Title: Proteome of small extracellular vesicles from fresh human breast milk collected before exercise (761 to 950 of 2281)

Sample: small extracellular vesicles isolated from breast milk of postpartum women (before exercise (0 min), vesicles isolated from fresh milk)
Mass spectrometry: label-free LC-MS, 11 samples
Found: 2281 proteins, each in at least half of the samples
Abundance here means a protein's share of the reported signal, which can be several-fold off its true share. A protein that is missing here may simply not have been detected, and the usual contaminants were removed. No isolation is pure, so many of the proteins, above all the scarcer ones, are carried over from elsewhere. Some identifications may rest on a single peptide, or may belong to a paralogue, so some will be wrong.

761. GK [35 ppm, annotated in: mitochondrion and nucleus]
762. UBE2D3 [35 ppm, annotated in: cell membrane and endosome membrane]
763. HINT3 [35 ppm, annotated in: cytoplasm and nucleus]
764. TBC1D24 [35 ppm, annotated in: cell membrane and cytoplasm]
765. PLEKHG3 [35 ppm, annotated in: cytoplasm and cytoskeleton]
766. DYNLL1 [35 ppm, annotated in: cytoplasm and cytoskeleton]
767. SYNCRIP [35 ppm, annotated in: cytoplasm and microsome]
768. PTPN14 [35 ppm, annotated in: cytoplasm and cytoskeleton]
769. PSME2 [35 ppm]
770. RPS6 [34 ppm, annotated in: cytoplasm and nucleus]
771. CHPT1 [34 ppm, annotated in: Golgi]
772. RPL10 [34 ppm, annotated in: cytoplasm]
773. PA2G4 [34 ppm, annotated in: cytoplasm and nucleus]
774. ARL6IP5 [34 ppm, annotated in: endoplasmic reticulum and cell membrane]
775. SEC23B [34 ppm, annotated in: cytoplasmic vesicle and copii-coated vesicle membrane]
776. HEBP2 [34 ppm, annotated in: cytoplasm and mitochondrion]
777. NEMF [34 ppm, annotated in: cytoplasm and cytosol]
778. RTN4 [33 ppm, annotated in: endoplasmic reticulum and cell membrane]
779. PICALM [33 ppm, annotated in: cell membrane and membrane]
780. HSD17B4 [33 ppm, annotated in: peroxisome]
781. MTM1 [33 ppm, annotated in: cytoplasm and cell membrane]
782. F11R [33 ppm, annotated in: cell junction and tight junction]
783. NARS1 [33 ppm, annotated in: cytoplasm]
784. KRT19 [33 ppm]
785. APOB [33 ppm, annotated in: cytoplasm and secreted]
786. ANXA3 [33 ppm]
787. ABCE1 [33 ppm, annotated in: cytoplasm and mitochondrion]
788. OXSR1 [33 ppm, annotated in: cytoplasm]
789. PITPNA [33 ppm, annotated in: cytoplasm and nucleus]
790. CLCA4 [33 ppm, annotated in: cell membrane and apical cell membrane]
791. C6orf15 [33 ppm, annotated in: secreted and extracellular space]
792. NDRG2 [33 ppm, annotated in: cytoplasm and perinuclear region]
793. ATP6V1A [32 ppm, annotated in: cytoplasm and cytosol]
794. PDZD2 [32 ppm, annotated in: nucleus and cytoplasm]
795. VPS25 [32 ppm, annotated in: cytoplasm and endosome membrane]
796. COPG1 [32 ppm, annotated in: cytoplasm and Golgi]
797. HDLBP [32 ppm, annotated in: cytoplasm and nucleus]
798. STX19 [32 ppm, annotated in: cell membrane and cytoplasm]
799. PCYOX1 [32 ppm, annotated in: lysosome]
800. NIT2 [32 ppm, annotated in: cytoplasm]
801. HSPA4 [32 ppm, annotated in: cytoplasm]
802. PLD1 [32 ppm, annotated in: cytoplasm and perinuclear region]
803. SPART [32 ppm, annotated in: cytoplasm and midbody]
804. AFDN [32 ppm, annotated in: cell junction and adherens junction]
805. TMOD3 [32 ppm, annotated in: cytoplasm and cytoskeleton]
806. ARPC1A [32 ppm, annotated in: cytoplasm and cytoskeleton]
807. LANCL1 [32 ppm, annotated in: cytoplasm and cell membrane]
808. RPL18 [31 ppm, annotated in: cytoplasm and cytosol]
809. TJP2 [31 ppm, annotated in: cell junction and adherens junction]
810. LIPH [31 ppm, annotated in: secreted and cell membrane]
811. ARRB1 [31 ppm, annotated in: cytoplasm and nucleus]
812. EPPK1 [31 ppm, annotated in: cytoplasm and cytoskeleton]
813. CRYZ [31 ppm, annotated in: cytoplasm]
814. AP2A2 [31 ppm, annotated in: cell membrane and membrane]
815. SSR4 [31 ppm, annotated in: endoplasmic reticulum]
816. ZNRF2 [31 ppm, annotated in: endosome membrane and lysosome]
817. MVK [30 ppm, annotated in: cytoplasm and peroxisome]
818. RPN2 [30 ppm, annotated in: endoplasmic reticulum]
819. SH3GL1 [30 ppm, annotated in: cytoplasm and early endosome membrane]
820. NTN4 [30 ppm, annotated in: secreted and extracellular space]
821. RASEF [30 ppm, annotated in: cytoplasm and perinuclear region]
822. CCT6A [30 ppm, annotated in: cytoplasm]
823. BCR [30 ppm, annotated in: postsynaptic density and cell projection]
824. RBP1 [29 ppm, annotated in: cytoplasm and lipid droplet]
825. RPL10A [29 ppm, annotated in: cytoplasm]
826. CRYAB [29 ppm, annotated in: cytoplasm and nucleus]
827. RPL3 [29 ppm, annotated in: nucleus and nucleolus]
828. EIF4G1 [29 ppm, annotated in: cytoplasm and nucleus]
829. GALM [29 ppm, annotated in: cytoplasm]
830. RAB11FIP5 [29 ppm, annotated in: cytoplasm and recycling endosome membrane]
831. GLRX3 [29 ppm, annotated in: cytoplasm and cytosol]
832. PLA2G3 [28 ppm, annotated in: secreted and cell membrane]
833. AP2M1 [28 ppm, annotated in: cell membrane and membrane]
834. RDH11 [28 ppm, annotated in: endoplasmic reticulum]
835. CKAP4 [28 ppm, annotated in: endoplasmic reticulum and cell membrane]
836. COBL [28 ppm, annotated in: cell membrane and cytoplasm]
837. PPCS [28 ppm]
838. KCTD3 [28 ppm, annotated in: cell membrane]
839. GPX1 [28 ppm, annotated in: cytoplasm and mitochondrion]
840. TECR [28 ppm, annotated in: endoplasmic reticulum]
841. PAFAH1B2 [28 ppm, annotated in: cytoplasm]
842. RPL19 [28 ppm, annotated in: cytoplasm]
843. MOB1B [28 ppm, annotated in: cytoplasm and nucleus]
844. RPL22 [28 ppm, annotated in: cytoplasm]
845. LEFTY2 [28 ppm, annotated in: secreted]
846. PRKAR2B [27 ppm, annotated in: cytoplasm and cell membrane]
847. FAM107B [27 ppm]
848. RPL35 [27 ppm, annotated in: cytoplasm]
849. RTCB [27 ppm, annotated in: nucleus and cytoplasm]
850. C4BPA [27 ppm, annotated in: secreted]
851. PLEC [27 ppm, annotated in: cytoplasm and cytoskeleton]
852. RNH1 [27 ppm, annotated in: cytoplasm and nucleus]
853. DDT [27 ppm, annotated in: cytoplasm]
854. GNPTG [27 ppm, annotated in: secreted and Golgi]
855. EIF3A [27 ppm, annotated in: cytoplasm]
856. SEPTIN6 [27 ppm, annotated in: cytoplasm and cytoskeleton]
857. DLG1 [27 ppm, annotated in: cell membrane and basolateral cell membrane]
858. ILK [27 ppm, annotated in: cell junction and focal adhesion]
859. RPL21 [27 ppm, annotated in: cytoplasm and cytosol]
860. HLA-C [27 ppm, annotated in: cell membrane and endoplasmic reticulum]
861. IGKC [27 ppm, annotated in: secreted and cell membrane]
862. CBR3 [27 ppm, annotated in: cytoplasm]
863. PPP3CA [27 ppm, annotated in: cytoplasm and cell membrane]
864. OTUB1 [27 ppm, annotated in: cytoplasm]
865. PLG [27 ppm, annotated in: secreted]
866. GSTK1 [27 ppm, annotated in: peroxisome]
867. ADSS2 [26 ppm, annotated in: cytoplasm and mitochondrion]
868. MVB12A [26 ppm, annotated in: cytoplasm and nucleus]
869. WWP1 [26 ppm, annotated in: cytoplasm and cell membrane]
870. ARL4A [26 ppm, annotated in: cell membrane and cytoplasm]
871. CCT4 [26 ppm, annotated in: cytoplasm and melanosome]
872. GCLC [26 ppm]
873. ERP29 [26 ppm, annotated in: endoplasmic reticulum and melanosome]
874. PSMA7 [26 ppm, annotated in: cytoplasm and nucleus]
875. GART [26 ppm]
876. TAX1BP1 [26 ppm, annotated in: cytoplasm and mitochondrion]
877. TGFBR3 [26 ppm, annotated in: cell membrane and secreted]
878. LIPG [26 ppm, annotated in: secreted]
879. COPB1 [26 ppm, annotated in: cytoplasm and Golgi]
880. SEPTIN11 [25 ppm, annotated in: cytoplasm and cytoskeleton]
881. LARS1 [25 ppm, annotated in: cytoplasm]
882. BCAP31 [25 ppm, annotated in: endoplasmic reticulum]
883. SLC2A9 [25 ppm, annotated in: cell membrane and basolateral cell membrane]
884. SAA4 [25 ppm, annotated in: secreted]
885. RPL24 [25 ppm, annotated in: cytoplasm]
886. ARPC5 [25 ppm, annotated in: cytoplasm and cytoskeleton]
887. ARHGAP12 [25 ppm]
888. DDOST [25 ppm, annotated in: endoplasmic reticulum]
889. CYRIA [25 ppm, annotated in: membrane]
890. TUBB4B [25 ppm, annotated in: cytoplasm and cytoskeleton]
891. VWA2 [25 ppm, annotated in: secreted]
892. PAK4 [25 ppm, annotated in: cytoplasm]
893. FAH [25 ppm]
894. IDI1 [25 ppm, annotated in: peroxisome]
895. NQO2 [24 ppm, annotated in: cytoplasm]
896. LIMA1 [24 ppm, annotated in: cytoplasm and cell junction]
897. RAB3D [24 ppm, annotated in: cell membrane]
898. PSMB2 [24 ppm, annotated in: cytoplasm and nucleus]
899. TMED2 [24 ppm, annotated in: cytoplasmic vesicle membrane and cytoplasmic vesicle]
900. PSMA4 [24 ppm, annotated in: cytoplasm and nucleus]
901. VPS36 [24 ppm, annotated in: cytoplasm and endosome]
902. NHLRC2 [24 ppm, annotated in: cytoplasm and cytosol]
903. AHCYL1 [24 ppm, annotated in: endoplasmic reticulum and cytoplasm]
904. SORBS2 [24 ppm, annotated in: cytoplasm and perinuclear region]
905. XPNPEP1 [24 ppm, annotated in: cytoplasm and cytosol]
906. RPL28 [24 ppm, annotated in: cytoplasm]
907. HOMER2 [24 ppm, annotated in: cytoplasm and cell membrane]
908. CLIC6 [24 ppm, annotated in: cytoplasm and cell membrane]
909. MITD1 [24 ppm, annotated in: late endosome membrane and midbody]
910. CCT5 [24 ppm, annotated in: cytoplasm and cytoskeleton]
911. NAAA [24 ppm, annotated in: lysosome and membrane]
912. RHPN2 [24 ppm, annotated in: cytoplasm and perinuclear region]
913. STX12 [24 ppm, annotated in: endosome membrane and Golgi]
914. NEBL [23 ppm, annotated in: cytoplasm]
915. SCPEP1 [23 ppm, annotated in: secreted]
916. QDPR [23 ppm]
917. KIF13B [23 ppm, annotated in: cytoplasm and cytoskeleton]
918. PACS1 [23 ppm, annotated in: Golgi]
919. SDCBP2 [23 ppm, annotated in: cytoplasm and nucleus]
920. LYPLA2 [23 ppm, annotated in: cytoplasm]
921. HPRT1 [23 ppm, annotated in: cytoplasm]
922. CD55 [23 ppm, annotated in: cell membrane and secreted]
923. ARL15 [23 ppm]
924. VTN [23 ppm, annotated in: secreted and extracellular space]
925. SYTL4 [23 ppm, annotated in: membrane and cell membrane]
926. BTN3A1 [22 ppm, annotated in: cell membrane]
927. RHOBTB3 [22 ppm, annotated in: Golgi]
928. RAD23A [22 ppm, annotated in: nucleus]
929. EXOC5 [22 ppm, annotated in: cytoplasm and midbody]
930. EEF1B2 [22 ppm]
931. PSMB8 [22 ppm, annotated in: cytoplasm and nucleus]
932. TXNDC5 [22 ppm, annotated in: endoplasmic reticulum]
933. PTPN11 [22 ppm, annotated in: cytoplasm and nucleus]
934. EPHX2 [22 ppm, annotated in: cytoplasm and peroxisome]
935. AIDA [22 ppm]
936. SLC13A2 [22 ppm, annotated in: apical cell membrane]
937. CCT7 [22 ppm, annotated in: cytoplasm]
938. UBL3 [22 ppm, annotated in: cell membrane]
939. PELI1 [22 ppm, annotated in: chromosome]
940. RHOB [22 ppm, annotated in: late endosome membrane and cell membrane]
941. SCAMP3 [22 ppm, annotated in: membrane]
942. KCNJ2 [22 ppm, annotated in: cell membrane and sarcolemma]
943. PSMB1 [22 ppm, annotated in: cytoplasm and nucleus]
944. EEF1D [22 ppm, annotated in: nucleus]
945. MYO1E [22 ppm, annotated in: cytoplasm and cytoskeleton]
946. RHEB [22 ppm, annotated in: endomembrane system and lysosome]
947. METRN [22 ppm, annotated in: secreted]
948. RAP2B [22 ppm, annotated in: recycling endosome membrane]
949. PODN [21 ppm, annotated in: secreted and extracellular space]
950. DENND3 [21 ppm, annotated in: cytoplasm]